CES2 (Carboxylic ester hydrolase) in Felis catus [M3W105]

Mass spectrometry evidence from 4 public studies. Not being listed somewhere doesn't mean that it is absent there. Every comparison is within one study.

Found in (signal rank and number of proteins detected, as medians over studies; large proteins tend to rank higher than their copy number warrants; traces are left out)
- blood serum — rank 120 of 1600 (1 study)
- urine — rank 46 of 200 (1 study)
- renal cortex — rank 310 of 2600 (1 study)
- skeletal muscle — rank 400 of 2100 (1 study)
- renal medulla — rank 510 of 2400 (1 study)
- connective tissue — rank 560 of 1800 (1 study)